# Heterogeneous nuclear ribonucleoprotein HRP1 (NCU17030), Neurospora crassa

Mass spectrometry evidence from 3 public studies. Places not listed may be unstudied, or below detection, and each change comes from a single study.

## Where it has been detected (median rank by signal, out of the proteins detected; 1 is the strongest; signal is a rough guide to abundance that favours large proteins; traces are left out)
conidia; no. 1200 of 3600 (1 study)
mycelium; no. 1500 of 3600 (1 study)
cultured cells; no. 1500 of 3200 (2 studies)